**Protein copy numbers in IL-2-expanded human MAIT cells (rows 1–352 of 5639)**

Mucosal-associated invariant T (MAIT) cells are innate-like T cells that recognise bacterial metabolites presented by MR1. They were purified from human blood, expanded in IL-2 and kept in IL-2 alone without further stimulation. Copy numbers per cell were estimated with the proteomic ruler, which scales every protein's signal against the histone content of a diploid cell.

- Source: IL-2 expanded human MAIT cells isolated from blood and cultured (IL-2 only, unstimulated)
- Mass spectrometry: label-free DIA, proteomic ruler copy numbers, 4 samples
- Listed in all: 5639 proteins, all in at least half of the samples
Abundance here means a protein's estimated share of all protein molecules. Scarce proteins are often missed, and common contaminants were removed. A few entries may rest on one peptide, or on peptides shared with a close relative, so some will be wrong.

| rank | symbol | name | share (%) |
| --- | --- | --- | --- |
| 1 | H2BC11 | Histone H2B type 1-J | 11 |
| 2 | H4C1 | Histone H4 | 9.3 |
| 3 | H2AC7 | Histone H2A type 1-D | 4.4 |
| 4 | H1-4 | Histone H1.4 | 3.4 |
| 5 | GAPDH | Glyceraldehyde-3-phosphate dehydrogenase | 2.4 |
| 6 | ACTG1 | Actin, cytoplasmic 2 | 2.3 |
| 7 | PFN1 | Profilin-1 | 2.2 |
| 8 | H3C1 | Histone H3.1 | 2.1 |
| 9 | H1-5 | Histone H1.5 | 1.6 |
| 10 | H2BC5 | Histone H2B type 1-D | 1.3 |
| 11 | UBA52 | Ubiquitin-ribosomal protein eL40 fusion protein | 1.2 |
| 12 | ENO1 | Alpha-enolase | 1.1 |
| 13 | VIM | Vimentin | 1 |
| 14 | TPI1 | Triosephosphate isomerase | 0.88 |
| 15 | TUBA1A | Tubulin alpha-1A chain | 0.76 |
| 16 | EEF1A1 | Elongation factor 1-alpha 1 | 0.73 |
| 17 | PKM | Pyruvate kinase PKM | 0.69 |
| 18 | GZMA | Granzyme A | 0.68 |
| 19 | CFL1 | Cofilin-1 | 0.64 |
| 20 | TUBB4B | Tubulin beta-4B chain | 0.61 |
| 21 | LGALS1 | Galectin-1 | 0.56 |
| 22 | PPIA | Peptidyl-prolyl cis-trans isomerase A | 0.56 |
| 23 | PGK1 | Phosphoglycerate kinase 1 | 0.5 |
| 24 | LCP1 | Plastin-2 | 0.48 |
| 25 | H1-2 | Histone H1.2 | 0.39 |
| 26 | ACTB | Actin, cytoplasmic 1 | 0.39 |
| 27 | CORO1A | Coronin-1A | 0.38 |
| 28 | LDHA | L-lactate dehydrogenase A chain | 0.37 |
| 29 | S100A4 | Protein S100-A4 | 0.37 |
| 30 | ALDOA | Fructose-bisphosphate aldolase A | 0.34 |
| 31 | ARHGDIB | Rho GDP-dissociation inhibitor 2 | 0.3 |
| 32 | HSPE1 | 10 kDa heat shock protein, mitochondrial | 0.3 |
| 33 | HNRNPA2B1 | Heterogeneous nuclear ribonucleoproteins A2/B1 | 0.29 |
| 34 | YWHAZ | 14-3-3 protein zeta/delta | 0.27 |
| 35 | CLIC1 | Chloride intracellular channel protein 1 | 0.23 |
| 36 | RAN | GTP-binding nuclear protein Ran | 0.23 |
| 37 | H1-3 | Histone H1.3 | 0.23 |
| 38 | HMGB1 | High mobility group protein B1 | 0.22 |
| 39 | ANXA2 | Annexin A2 | 0.21 |
| 40 | H2AC21 | Histone H2A type 2-B | 0.21 |
| 41 | PGAM1 | Phosphoglycerate mutase 1 | 0.2 |
| 42 | ATP5F1B | ATP synthase F(1) complex subunit beta, mitochondrial | 0.2 |
| 43 | PPIB | Peptidyl-prolyl cis-trans isomerase B | 0.2 |
| 44 | TAGLN2 | Transgelin-2 | 0.19 |
| 45 | HNRNPC | Heterogeneous nuclear ribonucleoproteins C1/C2 | 0.19 |
| 46 | HSP90AB1 | Heat shock protein HSP 90-beta | 0.19 |
| 47 | NPM1 | Nucleophosmin | 0.18 |
| 48 | MDH2 | Malate dehydrogenase, mitochondrial | 0.18 |
| 49 | PRDX1 | Peroxiredoxin-1 | 0.18 |
| 50 | SLC25A6 | ADP/ATP translocase 3 | 0.17 |
| 51 | RPS3 | Small ribosomal subunit protein uS3 | 0.17 |
| 52 | RAC1 | Ras-related C3 botulinum toxin substrate 1 | 0.17 |
| 53 | ATP5F1A | ATP synthase F(1) complex subunit alpha, mitochondrial | 0.17 |
| 54 | HNRNPK | Heterogeneous nuclear ribonucleoprotein K | 0.17 |
| 55 | VDAC1 | Non-selective voltage-gated ion channel VDAC1 | 0.17 |
| 56 | RAC2 | Ras-related C3 botulinum toxin substrate 2 | 0.17 |
| 57 | MYL12B/MYL12A | Myosin regulatory light chain 12B | 0.16 |
| 58 | HSPD1 | 60 kDa heat shock protein, mitochondrial | 0.16 |
| 59 | TUBB | Tubulin beta chain | 0.16 |
| 60 | H2AZ1/H2AZ2 | Histone H2A.Z | 0.16 |
| 61 | HNRNPA1 | Heterogeneous nuclear ribonucleoprotein A1 | 0.16 |
| 62 | EIF5A | Eukaryotic translation initiation factor 5A-1 | 0.16 |
| 63 | PDIA3 | Protein disulfide-isomerase A3 | 0.16 |
| 64 | MSN | Moesin | 0.15 |
| 65 | ACTBL2 | Beta-actin-like protein 2 | 0.15 |
| 66 | MYH9 | Myosin-9 | 0.15 |
| 67 | HSPA8 | Heat shock cognate 71 kDa protein | 0.15 |
| 68 | EEF2 | Elongation factor 2 | 0.14 |
| 69 | GPI | Glucose-6-phosphate isomerase | 0.14 |
| 70 | IARS1 | Isoleucine--tRNA ligase, cytoplasmic | 0.14 |
| 71 | CALR | Calreticulin | 0.14 |
| 72 | TUBA4A | Tubulin alpha-4A chain | 0.14 |
| 73 | YWHAB | 14-3-3 protein beta/alpha | 0.14 |
| 74 | HSPA5 | Endoplasmic reticulum chaperone BiP | 0.13 |
| 75 | HMGN2 | Non-histone chromosomal protein HMG-17 | 0.13 |
| 76 | CAP1 | Adenylyl cyclase-associated protein 1 | 0.13 |
| 77 | SH3BGRL3 | SH3 domain-binding glutamic acid-rich-like protein 3 | 0.12 |
| 78 | TPM4 | Tropomyosin alpha-4 chain | 0.12 |
| 79 | PTMA | Prothymosin alpha | 0.12 |
| 80 | RPL23 | Large ribosomal subunit protein uL14 | 0.12 |
| 81 | HMGB2 | High mobility group protein B2 | 0.12 |
| 82 | RPS18 | Small ribosomal subunit protein uS13 | 0.12 |
| 83 | EIF4A1 | Eukaryotic initiation factor 4A-I | 0.12 |
| 84 | B2M | Beta-2-microglobulin | 0.12 |
| 85 | HNRNPU | Heterogeneous nuclear ribonucleoprotein U | 0.12 |
| 86 | POTEI | POTE ankyrin domain family member I | 0.12 |
| 87 | RACK1 | Small ribosomal subunit protein RACK1 | 0.11 |
| 88 | RPS16 | Small ribosomal subunit protein uS9 | 0.11 |
| 89 | ACTR3 | Actin-related protein 3 | 0.11 |
| 90 | PARK7 | Parkinson disease protein 7 | 0.11 |
| 91 | MIF | Macrophage migration inhibitory factor | 0.11 |
| 92 | HLA-A | HLA class I histocompatibility antigen, A alpha chain | 0.11 |
| 93 | SRSF3 | Serine/arginine-rich splicing factor 3 | 0.11 |
| 94 | RAP1B | Ras-related protein Rap-1b | 0.1 |
| 95 | RPL30 | Large ribosomal subunit protein eL30 | 0.1 |
| 96 | HNRNPM | Heterogeneous nuclear ribonucleoprotein M | 0.1 |
| 97 | HNRNPH1 | Heterogeneous nuclear ribonucleoprotein H | 0.1 |
| 98 | ANXA1 | Annexin A1 | 0.099 |
| 99 | ACAA2 | 3-ketoacyl-CoA thiolase, mitochondrial | 0.099 |
| 100 | RPS3A | Small ribosomal subunit protein eS1 | 0.099 |
| 101 | PSME1 | Proteasome activator complex subunit 1 | 0.098 |
| 102 | RPS11 | Small ribosomal subunit protein uS17 | 0.097 |
| 103 | ANXA6 | Annexin A6 | 0.096 |
| 104 | ARF1 | ADP-ribosylation factor 1 | 0.095 |
| 105 | RPS15A | Small ribosomal subunit protein uS8 | 0.095 |
| 106 | CDC42 | Cell division control protein 42 homolog | 0.093 |
| 107 | ARPC4 | Actin-related protein 2/3 complex subunit 4 | 0.092 |
| 108 | RPS25 | Small ribosomal subunit protein eS25 | 0.092 |
| 109 | PCBP2 | Poly(rC)-binding protein 2 | 0.092 |
| 110 | RPS2 | Small ribosomal subunit protein uS5 | 0.091 |
| 111 | PRDX3 | Thioredoxin-dependent peroxide reductase, mitochondrial | 0.09 |
| 112 | CRIP1 | Cysteine-rich protein 1 | 0.09 |
| 113 | PHB2 | Prohibitin-2 | 0.089 |
| 114 | HNRNPA3 | Heterogeneous nuclear ribonucleoprotein A3 | 0.089 |
| 115 | RPS8 | Small ribosomal subunit protein eS8 | 0.088 |
| 116 | GSTP1 | Glutathione S-transferase P | 0.088 |
| 117 | RPL7A | Large ribosomal subunit protein eL8 | 0.088 |
| 118 | RHOA | Transforming protein RhoA | 0.088 |
| 119 | RPS12 | Small ribosomal subunit protein eS12 | 0.087 |
| 120 | SQOR | Sulfide:quinone oxidoreductase, mitochondrial | 0.087 |
| 121 | RPS7 | Small ribosomal subunit protein eS7 | 0.086 |
| 122 | ARPC3 | Actin-related protein 2/3 complex subunit 3 | 0.085 |
| 123 | SNRPD3 | Small nuclear ribonucleoprotein Sm D3 | 0.085 |
| 124 | P4HB | Protein disulfide-isomerase | 0.085 |
| 125 | SLC25A3 | Solute carrier family 25 member 3 | 0.084 |
| 126 | PHB1 | Prohibitin 1 | 0.084 |
| 127 | ARHGDIA | Rho GDP-dissociation inhibitor 1 | 0.084 |
| 128 | PRDX5 | Peroxiredoxin-5, mitochondrial | 0.083 |
| 129 | TXN | Thioredoxin | 0.083 |
| 130 | RPS5 | Small ribosomal subunit protein uS7 | 0.082 |
| 131 | TUBB3 | Tubulin beta-3 chain | 0.082 |
| 132 | LDHB | L-lactate dehydrogenase B chain | 0.082 |
| 133 | PCBP1 | Poly(rC)-binding protein 1 | 0.081 |
| 134 | RPLP0 | Large ribosomal subunit protein uL10 | 0.081 |
| 135 | LMNB1 | Lamin-B1 | 0.08 |
| 136 | SRSF1 | Serine/arginine-rich splicing factor 1 | 0.08 |
| 137 | ATP5MF | ATP synthase F(0) complex subunit f, mitochondrial | 0.08 |
| 138 | RPS13 | Small ribosomal subunit protein uS15 | 0.08 |
| 139 | SLC25A5 | ADP/ATP translocase 2 | 0.079 |
| 140 | SUB1 | Activated RNA polymerase II transcriptional coactivator p15 | 0.079 |
| 141 | RPS9 | Small ribosomal subunit protein uS4 | 0.079 |
| 142 | RPS4X | Small ribosomal subunit protein eS4, X isoform | 0.079 |
| 143 | PCNA | Proliferating cell nuclear antigen | 0.079 |
| 144 | RDX | Radixin | 0.079 |
| 145 | ANXA5 | Annexin A5 | 0.078 |
| 146 | RPS21 | Small ribosomal subunit protein eS21 | 0.078 |
| 147 | LSP1 | Lymphocyte-specific protein 1 | 0.077 |
| 148 | MACROH2A1 | Core histone macro-H2A.1 | 0.077 |
| 149 | ARL6IP5 | PRA1 family protein 3 | 0.076 |
| 150 | RPL7 | Large ribosomal subunit protein uL30 | 0.076 |
| 151 | RPL27 | Large ribosomal subunit protein eL27 | 0.076 |
| 152 | AK2 | Adenylate kinase 2, mitochondrial | 0.076 |
| 153 | HNRNPD | Heterogeneous nuclear ribonucleoprotein D0 | 0.075 |
| 154 | ARPC2 | Actin-related protein 2/3 complex subunit 2 | 0.075 |
| 155 | LASP1 | LIM and SH3 domain protein 1 | 0.075 |
| 156 | ARPC1B | Actin-related protein 2/3 complex subunit 1B | 0.074 |
| 157 | RPL35A | Large ribosomal subunit protein eL33 | 0.074 |
| 158 | RPL11 | Large ribosomal subunit protein uL5 | 0.074 |
| 159 | CAPZA1 | F-actin-capping protein subunit alpha-1 | 0.073 |
| 160 | CAPZB | F-actin-capping protein subunit beta | 0.073 |
| 161 | HSPA1A/HSPA1B | Heat shock 70 kDa protein 1A | 0.073 |
| 162 | PSME2 | Proteasome activator complex subunit 2 | 0.072 |
| 163 | RPSA | Small ribosomal subunit protein uS2 | 0.072 |
| 164 | HSPA9 | Stress-70 protein, mitochondrial | 0.072 |
| 165 | CYCS | Cytochrome c | 0.072 |
| 166 | H1-10 | Histone H1.10 | 0.071 |
| 167 | VDAC2 | Non-selective voltage-gated ion channel VDAC2 | 0.07 |
| 168 | NCL | Nucleolin | 0.07 |
| 169 | RPL22 | Large ribosomal subunit protein eL22 | 0.07 |
| 170 | PA2G4 | Proliferation-associated protein 2G4 | 0.069 |
| 171 | HSP90AA1 | Heat shock protein HSP 90-alpha | 0.069 |
| 172 | RPS14 | Small ribosomal subunit protein uS11 | 0.069 |
| 173 | COTL1 | Coactosin-like protein | 0.069 |
| 174 | PRDX2 | Peroxiredoxin-2 | 0.069 |
| 175 | RPL12 | Large ribosomal subunit protein uL11 | 0.069 |
| 176 | RPS20 | Small ribosomal subunit protein uS10 | 0.069 |
| 177 | SHMT2 | Serine hydroxymethyltransferase, mitochondrial | 0.068 |
| 178 | ATP5MG | ATP synthase F(0) complex subunit g, mitochondrial | 0.068 |
| 179 | SOD1 | Superoxide dismutase [Cu-Zn] | 0.068 |
| 180 | TPM3 | Tropomyosin alpha-3 chain | 0.068 |
| 181 | HSD17B10 | 3-hydroxyacyl-CoA dehydrogenase type-2 | 0.068 |
| 182 | ACTR2 | Actin-related protein 2 | 0.067 |
| 183 | RPS17 | Small ribosomal subunit protein eS17 | 0.067 |
| 184 | RPS28 | Small ribosomal subunit protein eS28 | 0.066 |
| 185 | HSP90B1 | Endoplasmin | 0.066 |
| 186 | DDX39A | ATP-dependent RNA helicase DDX39A | 0.066 |
| 187 | PRDX6 | Peroxiredoxin-6 | 0.065 |
| 188 | MYL6 | Myosin light polypeptide 6 | 0.065 |
| 189 | RPL18A | Large ribosomal subunit protein eL20 | 0.065 |
| 190 | NONO | Non-POU domain-containing octamer-binding protein | 0.064 |
| 191 | WDR1 | WD repeat-containing protein 1 | 0.064 |
| 192 | ATP5PO | ATP synthase peripheral stalk subunit OSCP, mitochondrial | 0.063 |
| 193 | HSPA2 | Heat shock-related 70 kDa protein 2 | 0.062 |
| 194 | MRTO4 | mRNA turnover protein 4 homolog | 0.062 |
| 195 | ARPC5 | Actin-related protein 2/3 complex subunit 5 | 0.062 |
| 196 | XRCC6 | X-ray repair cross-complementing protein 6 | 0.062 |
| 197 | RPL14 | Large ribosomal subunit protein eL14 | 0.062 |
| 198 | TMPO | Lamina-associated polypeptide 2, isoforms beta/gamma | 0.061 |
| 199 | RPL27A | Large ribosomal subunit protein uL15 | 0.061 |
| 200 | PTBP1 | Polypyrimidine tract-binding protein 1 | 0.061 |
| 201 | ERO1A | ERO1-like protein alpha | 0.06 |
| 202 | GMFG | Glia maturation factor gamma | 0.06 |
| 203 | VCP | Transitional endoplasmic reticulum ATPase | 0.06 |
| 204 | HNRNPL | Heterogeneous nuclear ribonucleoprotein L | 0.06 |
| 205 | RPS19 | Small ribosomal subunit protein eS19 | 0.059 |
| 206 | PPP1CA | Serine/threonine-protein phosphatase PP1-alpha catalytic subunit | 0.059 |
| 207 | H2AC4/H2AC25 | Histone H2A type 1-B/E | 0.059 |
| 208 | RAB1A | Ras-related protein Rab-1A | 0.058 |
| 209 | ALOX5AP | Arachidonate 5-lipoxygenase-activating protein | 0.058 |
| 210 | RPS10 | Small ribosomal subunit protein eS10 | 0.058 |
| 211 | RPL38 | Large ribosomal subunit protein eL38 | 0.058 |
| 212 | RPL8 | Large ribosomal subunit protein uL2 | 0.058 |
| 213 | GNLY | Granulysin | 0.058 |
| 214 | RPL3 | Large ribosomal subunit protein uL3 | 0.058 |
| 215 | GDI2 | Rab GDP dissociation inhibitor beta | 0.057 |
| 216 | RPL10A | Large ribosomal subunit protein uL1 | 0.057 |
| 217 | RPL10 | Large ribosomal subunit protein uL16 | 0.056 |
| 218 | VDAC3 | Non-selective voltage-gated ion channel VDAC3 | 0.056 |
| 219 | EFHD2 | EF-hand domain-containing protein D2 | 0.056 |
| 220 | PDIA4 | Protein disulfide-isomerase A4 | 0.056 |
| 221 | SNRPD2 | Small nuclear ribonucleoprotein Sm D2 | 0.055 |
| 222 | PNP | Purine nucleoside phosphorylase | 0.055 |
| 223 | RPL28 | Large ribosomal subunit protein eL28 | 0.055 |
| 224 | RPS23 | Small ribosomal subunit protein uS12 | 0.055 |
| 225 | PTGES3 | Prostaglandin E synthase 3 | 0.055 |
| 226 | RPS26 | Small ribosomal subunit protein eS26 | 0.055 |
| 227 | GNAI2 | Guanine nucleotide-binding protein G(i) subunit alpha-2 | 0.054 |
| 228 | DDX17 | Probable ATP-dependent RNA helicase DDX17 | 0.054 |
| 229 | ANP32A | Acidic leucine-rich nuclear phosphoprotein 32 family member A | 0.054 |
| 230 | SURF4 | Surfeit locus protein 4 | 0.054 |
| 231 | CTSD | Cathepsin D | 0.054 |
| 232 | PDIA6 | Protein disulfide-isomerase A6 | 0.053 |
| 233 | RPL4 | Large ribosomal subunit protein uL4 | 0.053 |
| 234 | XRCC5 | X-ray repair cross-complementing protein 5 | 0.052 |
| 235 | RPL9 | Large ribosomal subunit protein uL6 | 0.052 |
| 236 | RPL23A | Large ribosomal subunit protein uL23 | 0.052 |
| 237 | RALY | RNA-binding protein Raly | 0.051 |
| 238 | SFPQ | Splicing factor, proline- and glutamine-rich | 0.051 |
| 239 | SNU13 | NHP2-like protein 1 | 0.051 |
| 240 | YWHAQ | 14-3-3 protein theta | 0.051 |
| 241 | RPS27L | Ribosomal protein eS27-like | 0.051 |
| 242 | TUFM | Elongation factor Tu, mitochondrial | 0.051 |
| 243 | RPL13A | Large ribosomal subunit protein uL13 | 0.051 |
| 244 | ALDOC | Fructose-bisphosphate aldolase C | 0.051 |
| 245 | RPL36 | Large ribosomal subunit protein eL36 | 0.05 |
| 246 | UBE2N | Ubiquitin-conjugating enzyme E2 N | 0.05 |
| 247 | OSTF1 | Osteoclast-stimulating factor 1 | 0.05 |
| 248 | RPL34 | Large ribosomal subunit protein eL34 | 0.05 |
| 249 | HNRNPF | Heterogeneous nuclear ribonucleoprotein F | 0.05 |
| 250 | STMN1 | Stathmin | 0.049 |
| 251 | SAMHD1 | Deoxynucleoside triphosphate triphosphohydrolase SAMHD1 | 0.049 |
| 252 | EEF1G | Elongation factor 1-gamma | 0.049 |
| 253 | RPL13 | Large ribosomal subunit protein eL13 | 0.049 |
| 254 | RPL35 | Large ribosomal subunit protein uL29 | 0.048 |
| 255 | RPS4Y1 | Small ribosomal subunit protein eS4, Y isoform 1 | 0.048 |
| 256 | RPL21 | Large ribosomal subunit protein eL21 | 0.048 |
| 257 | NME2 | Nucleoside diphosphate kinase B | 0.048 |
| 258 | RPL18 | Large ribosomal subunit protein eL18 | 0.048 |
| 259 | COX4I1 | Cytochrome c oxidase subunit 4 isoform 1, mitochondrial | 0.047 |
| 260 | RPL26L1 | Ribosomal protein uL24-like | 0.047 |
| 261 | GZMK | Granzyme K | 0.047 |
| 262 | STIP1 | Stress-induced-phosphoprotein 1 | 0.046 |
| 263 | GLUD1 | Glutamate dehydrogenase 1, mitochondrial | 0.046 |
| 264 | SRP14 | Signal recognition particle 14 kDa protein | 0.046 |
| 265 | SFXN1 | Sideroflexin-1 | 0.045 |
| 266 | RAB11B | Ras-related protein Rab-11B | 0.045 |
| 267 | GSTK1 | Glutathione S-transferase kappa 1 | 0.045 |
| 268 | ACTN4 | Alpha-actinin-4 | 0.045 |
| 269 | CS | Citrate synthase, mitochondrial | 0.045 |
| 270 | GOT2 | Aspartate aminotransferase, mitochondrial | 0.045 |
| 271 | FKBP1A | Peptidyl-prolyl cis-trans isomerase FKBP1A | 0.044 |
| 272 | IDH2 | Isocitrate dehydrogenase [NADP], mitochondrial | 0.044 |
| 273 | TALDO1 | Transaldolase | 0.044 |
| 274 | CCT8 | T-complex protein 1 subunit theta | 0.044 |
| 275 | RAB7A | Ras-related protein Rab-7a | 0.044 |
| 276 | CBX3 | Chromobox protein homolog 3 | 0.044 |
| 277 | HNRNPR | Heterogeneous nuclear ribonucleoprotein R | 0.043 |
| 278 | RPL5 | Large ribosomal subunit protein uL18 | 0.043 |
| 279 | TPT1 | Translationally-controlled tumor protein | 0.043 |
| 280 | UBE2V1 | Ubiquitin-conjugating enzyme E2 variant 1 | 0.043 |
| 281 | HINT1 | Adenosine 5'-monophosphoramidase HINT1 | 0.042 |
| 282 | RPL6 | Large ribosomal subunit protein eL6 | 0.042 |
| 283 | U2AF1 | Splicing factor U2AF 35 kDa subunit | 0.041 |
| 284 | EVL | Ena/VASP-like protein | 0.041 |
| 285 | GLO1 | Lactoylglutathione lyase | 0.041 |
| 286 | SRP9 | Signal recognition particle 9 kDa protein | 0.041 |
| 287 | CANX | Calnexin | 0.041 |
| 288 | MDH1 | Malate dehydrogenase, cytoplasmic | 0.041 |
| 289 | RPS6 | Small ribosomal subunit protein eS6 | 0.04 |
| 290 | RPL31 | Large ribosomal subunit protein eL31 | 0.04 |
| 291 | TKT | Transketolase | 0.04 |
| 292 | ERP29 | Endoplasmic reticulum resident protein 29 | 0.04 |
| 293 | FERMT3 | Fermitin family homolog 3 | 0.039 |
| 294 | ILF2 | Interleukin enhancer-binding factor 2 | 0.039 |
| 295 | SNRPD1 | Small nuclear ribonucleoprotein Sm D1 | 0.039 |
| 296 | ATP5MK | ATP synthase F(0) complex subunit k, mitochondrial | 0.039 |
| 297 | CCT4 | T-complex protein 1 subunit delta | 0.039 |
| 298 | CLTC | Clathrin heavy chain 1 | 0.039 |
| 299 | SRSF7 | Serine/arginine-rich splicing factor 7 | 0.039 |
| 300 | RPL24 | Large ribosomal subunit protein eL24 | 0.039 |
| 301 | SNRPE | Small nuclear ribonucleoprotein E | 0.039 |
| 302 | TAPBP | Tapasin | 0.039 |
| 303 | UBE2I | SUMO-conjugating enzyme UBC9 | 0.039 |
| 304 | YARS1 | Tyrosine--tRNA ligase, cytoplasmic | 0.038 |
| 305 | GANAB | Neutral alpha-glucosidase AB | 0.038 |
| 306 | COX6C | Cytochrome c oxidase subunit 6C | 0.038 |
| 307 | PTPRC | Receptor-type tyrosine-protein phosphatase C | 0.038 |
| 308 | ECH1 | Delta(3,5)-Delta(2,4)-dienoyl-CoA isomerase, mitochondrial | 0.038 |
| 309 | YWHAH | 14-3-3 protein eta | 0.038 |
| 310 | RPL17 | Large ribosomal subunit protein uL22 | 0.038 |
| 311 | FABP5 | Fatty acid-binding protein 5 | 0.038 |
| 312 | NHERF1 | Na(+)/H(+) exchange regulatory cofactor NHE-RF1 | 0.037 |
| 313 | HK1 | Hexokinase-1 | 0.037 |
| 314 | ENO3 | Beta-enolase | 0.037 |
| 315 | EBP | 3-beta-hydroxysteroid-Delta(8),Delta(7)-isomerase | 0.037 |
| 316 | EIF4A3 | Eukaryotic initiation factor 4A-III | 0.037 |
| 317 | ACAT1 | Acetyl-CoA acetyltransferase, mitochondrial | 0.037 |
| 318 | CCT3 | T-complex protein 1 subunit gamma | 0.037 |
| 319 | RPN1 | Dolichyl-diphosphooligosaccharide--protein glycosyltransferase subunit 1 | 0.037 |
| 320 | CNN2 | Calponin-2 | 0.036 |
| 321 | GSTO1 | Glutathione S-transferase omega-1 | 0.036 |
| 322 | IFI16 | Gamma-interferon-inducible protein 16 | 0.036 |
| 323 | TLN1 | Talin-1 | 0.036 |
| 324 | UBE2L3 | Ubiquitin-conjugating enzyme E2 L3 | 0.036 |
| 325 | CCT7 | T-complex protein 1 subunit eta | 0.036 |
| 326 | ANP32E | Acidic leucine-rich nuclear phosphoprotein 32 family member E | 0.035 |
| 327 | PSMB1 | Proteasome subunit beta type-1 | 0.035 |
| 328 | EEF1D | Elongation factor 1-delta | 0.035 |
| 329 | CCT2 | T-complex protein 1 subunit beta | 0.035 |
| 330 | IQGAP1 | Ras GTPase-activating-like protein IQGAP1 | 0.035 |
| 331 | GNB2 | Guanine nucleotide-binding protein G(I)/G(S)/G(T) subunit beta-2 | 0.035 |
| 332 | APRT | Adenine phosphoribosyltransferase | 0.035 |
| 333 | FEN1 | Flap endonuclease 1 | 0.035 |
| 334 | CYRIB | CYFIP-related Rac1 interactor B | 0.034 |
| 335 | G6PD | Glucose-6-phosphate 1-dehydrogenase | 0.034 |
| 336 | PSMA7 | Proteasome subunit alpha type-7 | 0.034 |
| 337 | HCLS1 | Hematopoietic lineage cell-specific protein | 0.034 |
| 338 | MYO1G | Unconventional myosin-Ig | 0.034 |
| 339 | RPS15 | Small ribosomal subunit protein uS19 | 0.034 |
| 340 | CSTB | Cystatin-B | 0.033 |
| 341 | ESYT1 | Extended synaptotagmin-1 | 0.033 |
| 342 | PSMA4 | Proteasome subunit alpha type-4 | 0.033 |
| 343 | DHX9 | ATP-dependent RNA helicase A | 0.033 |
| 344 | SET | Protein SET | 0.033 |
| 345 | PSMA1 | Proteasome subunit alpha type-1 | 0.033 |
| 346 | RBMX | RNA-binding motif protein, X chromosome | 0.033 |
| 347 | SPCS2 | Signal peptidase complex subunit 2 | 0.033 |
| 348 | MANF | Mesencephalic astrocyte-derived neurotrophic factor | 0.033 |
| 349 | HLA-B | HLA class I histocompatibility antigen, B alpha chain | 0.033 |
| 350 | RPL15 | Large ribosomal subunit protein eL15 | 0.033 |
| 351 | ITGB2 | Integrin beta-2 | 0.033 |
| 352 | GIMAP1 | GTPase IMAP family member 1 | 0.033 |

Values are each protein's share of the summed copy numbers, not copies per cell. Histones lead the list, as is typical of nucleated cells. Glycolytic enzymes (GAPDH, ENO1, TPI1, PKM, PGK1, LDHA) and cytoskeletal regulators of leukocytes such as plastin-2, coronin-1A and Rho GDP-dissociation inhibitor 2 are among the most abundant proteins. Granzyme A ranks high, consistent with the cytotoxic character of MAIT cells.